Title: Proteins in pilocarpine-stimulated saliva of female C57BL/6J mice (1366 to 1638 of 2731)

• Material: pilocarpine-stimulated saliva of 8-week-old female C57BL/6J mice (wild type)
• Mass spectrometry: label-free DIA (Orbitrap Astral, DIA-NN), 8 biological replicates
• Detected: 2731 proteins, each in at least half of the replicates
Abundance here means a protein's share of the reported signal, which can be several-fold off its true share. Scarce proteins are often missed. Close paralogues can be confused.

Lsm7 (U6 snRNA-associated Sm-like protein LSm7): 17 ppm; Upp1 (Uridine phosphorylase 1): 17 ppm; Atp6v1c1 (V-type proton ATPase subunit C 1): 17 ppm; Apoc1 (Apolipoprotein C-I): 17 ppm; Pdhb (Pyruvate dehydrogenase E1 component subunit beta, mitochondrial): 17 ppm; Rpl37a (Large ribosomal subunit protein eL43): 17 ppm; Ssr4 (Translocon-associated protein subunit delta): 17 ppm; Eif2s2 (Eukaryotic translation initiation factor 2 subunit 2): 17 ppm; Pglyrp2 (N-acetylmuramoyl-L-alanine amidase): 17 ppm.
Casp1 (Caspase-1): 17 ppm; Naxd (ATP-dependent (S)-NAD(P)H-hydrate dehydratase): 17 ppm; Efhd2 (EF-hand domain-containing protein D2): 17 ppm; Muc2 (Mucin-2): 17 ppm; Cab39 (Calcium-binding protein 39): 17 ppm; Sun2 (SUN domain-containing protein 2): 17 ppm; Defb3 (Beta-defensin 3): 17 ppm; Cd36 (Platelet glycoprotein 4): 17 ppm; Septin4 (Septin-4): 17 ppm.
Abca12 (Glucosylceramide transporter ABCA12): 17 ppm; Kctd12 (BTB/POZ domain-containing protein KCTD12): 17 ppm; C8a (Complement component C8 alpha chain): 17 ppm; Ncf1 (Neutrophil cytosol factor 1): 17 ppm; Stambp (STAM-binding protein): 17 ppm; FRRS1 (Ferric-chelate reductase 1): 17 ppm; Uba6 (Ubiquitin-like modifier-activating enzyme 6): 17 ppm; Cyb5r3 (NADH-cytochrome b5 reductase 3): 17 ppm; Pdxdc1 (Pyridoxal-dependent decarboxylase domain-containing protein 1): 17 ppm.
Dync1li1 (Cytoplasmic dynein 1 light intermediate chain 1): 17 ppm; P01806 (Ig heavy chain V region 441): 17 ppm; Phb2 (Prohibitin-2): 17 ppm; Odr4 (Protein odr-4 homolog): 17 ppm; Ero1a (ERO1-like protein alpha): 17 ppm; Clta (Clathrin light chain A): 17 ppm; Hspa2 (Heat shock-related 70 kDa protein 2): 17 ppm; Pdap1 (28 kDa heat- and acid-stable phosphoprotein): 17 ppm; Suclg1 (Succinate--CoA ligase [ADP/GDP-forming] subunit alpha, mitochondrial): 17 ppm.
S100a10 (Protein S100-A10): 17 ppm; Acsl1 (Long-chain-fatty-acid--CoA ligase 1): 16 ppm; Fis1 (Mitochondrial fission 1 protein): 16 ppm; Cttn (Src substrate cortactin): 16 ppm; Ass1 (Argininosuccinate synthase): 16 ppm; Palm (Paralemmin-1): 16 ppm; Tpm1 (Tropomyosin alpha-1 chain): 16 ppm; Gnai3 (Guanine nucleotide-binding protein G(i) subunit alpha-3): 16 ppm; Cldn17 (Claudin-17): 16 ppm.
Prxl2b (Prostamide/prostaglandin F synthase): 16 ppm; Vps29 (Vacuolar protein sorting-associated protein 29): 16 ppm; Rps15 (Small ribosomal subunit protein uS19): 16 ppm; Eif3d (Eukaryotic translation initiation factor 3 subunit D): 16 ppm; Anxa6 (Annexin A6): 16 ppm; Acadvl (Very long-chain specific acyl-CoA dehydrogenase, mitochondrial): 16 ppm; Lama3 (Laminin subunit alpha-3): 16 ppm; Slc25a11 (Mitochondrial 2-oxoglutarate/malate carrier protein): 16 ppm; Hexa (Beta-hexosaminidase subunit alpha): 16 ppm.
Eif5 (Eukaryotic translation initiation factor 5): 16 ppm; Gnb1 (Guanine nucleotide-binding protein G(I)/G(S)/G(T) subunit beta-1): 16 ppm; Mgst1 (Microsomal glutathione S-transferase 1): 16 ppm; Tapbp (Tapasin): 16 ppm; Cad (Multifunctional protein CAD): 16 ppm; Gclc (Glutamate--cysteine ligase catalytic subunit): 16 ppm; Tsg101 (Tumor susceptibility gene 101 protein): 16 ppm; Snrnp200 (U5 small nuclear ribonucleoprotein 200 kDa helicase): 16 ppm; Eif1a/Eif1ax (Eukaryotic translation initiation factor 1A): 16 ppm.
Sbds (Ribosome maturation protein SBDS): 16 ppm; Tbcb (Tubulin-folding cofactor B): 16 ppm; Acss2 (Acetyl-coenzyme A synthetase, cytoplasmic): 16 ppm; Mtap (S-methyl-5'-thioadenosine phosphorylase): 16 ppm; Arl2 (ADP-ribosylation factor-like protein 2): 16 ppm; Uqcrfs1 (Cytochrome b-c1 complex subunit Rieske, mitochondrial): 16 ppm; Aldh16a1 (Aldehyde dehydrogenase family 16 member A1): 16 ppm; Edf1 (Endothelial differentiation-related factor 1): 16 ppm; Tsn (Translin): 16 ppm.
Sbp (Prostatic spermine-binding protein): 16 ppm; Eif3g (Eukaryotic translation initiation factor 3 subunit G): 16 ppm; Galns (N-acetylgalactosamine-6-sulfatase): 16 ppm; Atp5me (ATP synthase F(0) complex subunit e, mitochondrial): 16 ppm; Sdr16c5 (Epidermal retinol dehydrogenase 2): 16 ppm; Pea15 (Astrocytic phosphoprotein PEA-15): 16 ppm; Cers3 (Ceramide synthase 3): 15 ppm; Hnrnpc (Heterogeneous nuclear ribonucleoproteins C1/C2): 15 ppm; Shmt2 (Serine hydroxymethyltransferase, mitochondrial): 15 ppm.
Nudt21 (Cleavage and polyadenylation specificity factor subunit 5): 15 ppm; Ranbp10 (Ran-binding protein 10): 15 ppm; Prmt5 (Protein arginine N-methyltransferase 5): 15 ppm; Ak1 (Adenylate kinase isoenzyme 1): 15 ppm; Map2k3 (Dual specificity mitogen-activated protein kinase kinase 3): 15 ppm; Bcap31 (B-cell receptor-associated protein 31): 15 ppm; Scp2 (Sterol carrier protein 2): 15 ppm; Postn (Periostin): 15 ppm; Ggct (Gamma-glutamylcyclotransferase): 15 ppm.
Get3 (ATPase GET3): 15 ppm; Fgr (Tyrosine-protein kinase Fgr): 15 ppm; Gpx4 (Phospholipid hydroperoxide glutathione peroxidase GPX4): 15 ppm; Sort1 (Sortilin): 15 ppm; Hdhd2 (Haloacid dehalogenase-like hydrolase domain-containing protein 2): 15 ppm; Dpp4 (Dipeptidyl peptidase 4): 15 ppm; Fermt3 (Fermitin family homolog 3): 15 ppm; Cd55 (Complement decay-accelerating factor, GPI-anchored): 15 ppm; Gale (UDP-glucose 4-epimerase): 15 ppm.
Blvra (Biliverdin reductase A): 15 ppm; Kpna3 (Importin subunit alpha-4): 15 ppm; Ddah2 (Putative hydrolase DDAH2): 15 ppm; Map4 (Microtubule-associated protein 4): 15 ppm; Lgmn (Legumain): 15 ppm; Dync1i2 (Cytoplasmic dynein 1 intermediate chain 2): 15 ppm; Flad1 (FAD synthase): 15 ppm; Psmd4 (26S proteasome non-ATPase regulatory subunit 4): 15 ppm; Ipo5 (Importin-5): 15 ppm.
Chmp2a (Charged multivesicular body protein 2a): 15 ppm; Isoc1 (Isochorismatase domain-containing protein 1): 15 ppm; Ap1g2 (AP-1 complex subunit gamma-like 2): 15 ppm; Cyp3a16 (Cytochrome P450 3A16): 15 ppm; Q91Z58 (Uncharacterized protein C6orf132 homolog): 15 ppm; Akr1b8 (Aldose reductase-related protein 2): 15 ppm; Rala (Ras-related protein Ral-A): 15 ppm; Hnrnph1 (Heterogeneous nuclear ribonucleoprotein H): 15 ppm; Nagk (N-acetyl-D-glucosamine kinase): 15 ppm.
Pnkp (Bifunctional polynucleotide phosphatase/kinase): 15 ppm; Ca1 (Carbonic anhydrase 1): 15 ppm; Mycbp (c-Myc-binding protein): 15 ppm; Casp3 (Caspase-3): 15 ppm; C5ar1 (C5a anaphylatoxin chemotactic receptor 1): 15 ppm; Diaph1 (Protein diaphanous homolog 1): 15 ppm; Aldh1a3 (Retinaldehyde dehydrogenase 3): 15 ppm; Cnbp (CCHC-type zinc finger nucleic acid binding protein): 15 ppm; Rabif (Guanine nucleotide exchange factor MSS4): 15 ppm.
F3 (Tissue factor): 15 ppm; Gm11992 (Uncharacterized protein C7orf57 homolog): 15 ppm; Ddx6 (Probable ATP-dependent RNA helicase DDX6): 15 ppm; Bdh1 (D-beta-hydroxybutyrate dehydrogenase, mitochondrial): 15 ppm; Cpn1 (Carboxypeptidase N catalytic chain): 15 ppm; Mien1 (Migration and invasion enhancer 1): 15 ppm; Csk (Tyrosine-protein kinase CSK): 15 ppm; Banf1 (Barrier-to-autointegration factor): 15 ppm; Col1a2 (Collagen alpha-2(I) chain): 15 ppm.
Igfals (Insulin-like growth factor-binding protein complex acid labile subunit): 15 ppm; Sgta (Small glutamine-rich tetratricopeptide repeat-containing protein alpha): 14 ppm; Ehd4 (EH domain-containing protein 4): 14 ppm; Arhgef1 (Rho guanine nucleotide exchange factor 1): 14 ppm; Arf4 (ADP-ribosylation factor 4): 14 ppm; Atp5pd (ATP synthase peripheral stalk subunit d, mitochondrial): 14 ppm; Prkcd (Protein kinase C delta type): 14 ppm; Cpne1 (Copine-1): 14 ppm; Olfml3 (Olfactomedin-like protein 3): 14 ppm.
Clip1 (CAP-Gly domain-containing linker protein 1): 14 ppm; Enoph1 (Enolase-phosphatase E1): 14 ppm; Uap1l1 (UDP-N-acetylhexosamine pyrophosphorylase-like protein 1): 14 ppm; Fkbp3 (Peptidyl-prolyl cis-trans isomerase FKBP3): 14 ppm; Pgrmc1 (Membrane-associated progesterone receptor component 1): 14 ppm; Nudt5 (ADP-sugar pyrophosphatase): 14 ppm; Uba2 (SUMO-activating enzyme subunit 2): 14 ppm; Ppp2r5a (Serine/threonine-protein phosphatase 2A 56 kDa regulatory subunit alpha isoform): 14 ppm; Plbd2 (Putative phospholipase B-like 2): 14 ppm.
Ptpn11 (Tyrosine-protein phosphatase non-receptor type 11): 14 ppm; Psmc6 (26S proteasome regulatory subunit 10B): 14 ppm; Ndufa4 (Cytochrome c oxidase subunit NDUFA4): 14 ppm; Rcc1 (Regulator of chromosome condensation): 14 ppm; Vbp1 (Prefoldin subunit 3): 14 ppm; Gatd3 (Glutamine amidotransferase-like class 1 domain-containing protein 3, mitochondrial): 14 ppm; Adk (Adenosine kinase): 14 ppm; Cox6b1 (Cytochrome c oxidase subunit 6B1): 14 ppm; Rabggta (Geranylgeranyl transferase type-2 subunit alpha): 14 ppm.
Ruvbl1 (RuvB-like 1): 14 ppm; Nlrp10 (NACHT, LRR and PYD domains-containing protein 10): 14 ppm; Tardbp (TAR DNA-binding protein 43): 14 ppm; Serpina12 (Serpin A12): 14 ppm; Hspa4l (Heat shock 70 kDa protein 4L): 14 ppm; Fus (RNA-binding protein FUS): 14 ppm; Stk24 (Serine/threonine-protein kinase 24): 14 ppm; Hnrnpul2 (Heterogeneous nuclear ribonucleoprotein U-like protein 2): 14 ppm; Eloc (Elongin-C): 14 ppm.
Atp6v0a1 (V-type proton ATPase 116 kDa subunit a 1): 14 ppm; Aldh18a1 (Delta-1-pyrroline-5-carboxylate synthase): 14 ppm; Mob1b/Mob1a (MOB kinase activator 1B): 14 ppm; Arl3 (ADP-ribosylation factor-like protein 3): 14 ppm; Fubp1 (Far upstream element-binding protein 1): 14 ppm; Usp7 (Ubiquitin carboxyl-terminal hydrolase 7): 14 ppm; Pcmt1 (Protein-L-isoaspartate(D-aspartate) O-methyltransferase): 14 ppm; Plcg2 (1-phosphatidylinositol 4,5-bisphosphate phosphodiesterase gamma-2): 14 ppm; Tex15 (Testis-expressed protein 15): 14 ppm.
Tnks1bp1 (182 kDa tankyrase-1-binding protein): 14 ppm; Pdha1 (Pyruvate dehydrogenase E1 component subunit alpha, somatic form, mitochondrial): 14 ppm; Bcat2 (Branched-chain-amino-acid aminotransferase, mitochondrial): 14 ppm; Ptms (Parathymosin): 14 ppm; Slk (STE20-like serine/threonine-protein kinase): 14 ppm; Ptgds (Prostaglandin-H2 D-isomerase): 13 ppm; Zmpste24 (CAAX prenyl protease 1 homolog): 13 ppm; Cmas (N-acylneuraminate cytidylyltransferase): 13 ppm; Gart (Trifunctional purine biosynthetic protein adenosine-3): 13 ppm.
Sdhb (Succinate dehydrogenase [ubiquinone] iron-sulfur subunit, mitochondrial): 13 ppm; Ilf2 (Interleukin enhancer-binding factor 2): 13 ppm; Aimp1 (Aminoacyl tRNA synthase complex-interacting multifunctional protein 1): 13 ppm; Pfas (Phosphoribosylformylglycinamidine synthase): 13 ppm; Sdha (Succinate dehydrogenase [ubiquinone] flavoprotein subunit, mitochondrial): 13 ppm; Gyg1 (Glycogenin-1): 13 ppm; Gmfb (Glia maturation factor beta): 13 ppm; Aox3 (Aldehyde oxidase 3): 13 ppm; Nans (N-acetylneuraminate-9-phosphate synthase): 13 ppm.
Gcat (2-amino-3-ketobutyrate coenzyme A ligase, mitochondrial): 13 ppm; Cmpk2 (UMP-CMP kinase 2, mitochondrial): 13 ppm; Lrrfip1 (Leucine-rich repeat flightless-interacting protein 1): 13 ppm; Ugdh (UDP-glucose 6-dehydrogenase): 13 ppm; Mogs (Mannosyl-oligosaccharide glucosidase): 13 ppm; Hdlbp (Vigilin): 13 ppm; Slc25a12 (Electrogenic aspartate/glutamate antiporter SLC25A12, mitochondrial): 13 ppm; Denr (Density-regulated protein): 13 ppm; Hras (GTPase HRas): 13 ppm.
Vapa (Vesicle-associated membrane protein-associated protein A): 13 ppm; Pc (Pyruvate carboxylase, mitochondrial): 13 ppm; Dock8 (Dedicator of cytokinesis protein 8): 13 ppm; Acads (Short-chain specific acyl-CoA dehydrogenase, mitochondrial): 13 ppm; Vps26b (Vacuolar protein sorting-associated protein 26B): 13 ppm; Prpf8 (Pre-mRNA-processing-splicing factor 8): 13 ppm; Sema4b (Semaphorin-4B): 13 ppm; Mpdu1 (Mannose-P-dolichol utilization defect 1 protein): 13 ppm; Adprh (ADP-ribosylhydrolase ARH1): 13 ppm.
Snrpg (Small nuclear ribonucleoprotein G): 13 ppm; Mlec (Malectin): 13 ppm; Tmem30a (Cell cycle control protein 50A): 13 ppm; Cul3 (Cullin-3): 13 ppm; Adss1 (Adenylosuccinate synthetase isozyme 1): 13 ppm; Dhx9 (ATP-dependent RNA helicase A): 13 ppm; Asns (Asparagine synthetase [glutamine-hydrolyzing]): 13 ppm; Pcna (Proliferating cell nuclear antigen): 13 ppm; Cd14 (Monocyte differentiation antigen CD14): 13 ppm.
Scin (Scinderin): 13 ppm; Impdh2 (Inosine-5'-monophosphate dehydrogenase 2): 12 ppm; Ube2m (NEDD8-conjugating enzyme Ubc12): 12 ppm; Timp3 (Metalloproteinase inhibitor 3): 12 ppm; Cbx3 (Chromobox protein homolog 3): 12 ppm; Gprc5c (G-protein coupled receptor family C group 5 member C): 12 ppm; Bag6 (Large proline-rich protein BAG6): 12 ppm; Tjp1 (Tight junction protein 1): 12 ppm; Rdh12 (Retinol dehydrogenase 12): 12 ppm.
Farsb (Phenylalanine--tRNA ligase beta subunit): 12 ppm; Cops4 (COP9 signalosome complex subunit 4): 12 ppm; Tpd52l2 (Tumor protein D54): 12 ppm; Dbnl (Drebrin-like protein): 12 ppm; C1rl (Complement C1r subcomponent-like protein): 12 ppm; Gnas (Guanine nucleotide-binding protein G(s) subunit alpha isoforms short): 12 ppm; Api5 (Apoptosis inhibitor 5): 12 ppm; Tgm5 (Protein-glutamine gamma-glutamyltransferase 5): 12 ppm; Abcf1 (ATP-binding cassette sub-family F member 1): 12 ppm.
Tnpo1 (Transportin-1): 12 ppm; Atp6ap2 (Renin receptor): 12 ppm; Efl1 (Elongation factor-like GTPase 1): 12 ppm; S100a8 (Protein S100-A8): 12 ppm; Rida (2-iminobutanoate/2-iminopropanoate deaminase): 12 ppm; Tor1b (Torsin-1B): 12 ppm; Uqcr10 (Cytochrome b-c1 complex subunit 9): 12 ppm; Epn3 (Epsin-3): 12 ppm; Faf1 (FAS-associated factor 1): 12 ppm.
Rabggtb (Geranylgeranyl transferase type-2 subunit beta): 12 ppm; Perp (p53 apoptosis effector related to PMP-22): 12 ppm; Myo1f (Unconventional myosin-If): 12 ppm; Rab22a/Rab31 (Ras-related protein Rab-22A): 12 ppm; Prmt1 (Protein arginine N-methyltransferase 1): 12 ppm; Upf1 (Regulator of nonsense transcripts 1): 12 ppm; Cfp (Properdin): 12 ppm; Herc4 (Probable E3 ubiquitin-protein ligase HERC4): 12 ppm; Fah (Fumarylacetoacetase): 12 ppm.
Naa50 (N-alpha-acetyltransferase 50): 12 ppm; Sec13 (Protein SEC13 homolog): 12 ppm; Emc1 (ER membrane protein complex subunit 1): 12 ppm; Acat1 (Acetyl-CoA acetyltransferase, mitochondrial): 12 ppm; Dnajb1 (DnaJ homolog subfamily B member 1): 12 ppm; Mcts1 (Malignant T-cell-amplified sequence 1): 12 ppm; Syne1 (Nesprin-1): 12 ppm; Gabarapl2 (Gamma-aminobutyric acid receptor-associated protein-like 2): 12 ppm; Sema3c (Semaphorin-3C): 12 ppm.
Clint1 (Clathrin interactor 1): 12 ppm; Uqcrb (Cytochrome b-c1 complex subunit 7): 12 ppm; Psmd5 (26S proteasome non-ATPase regulatory subunit 5): 12 ppm.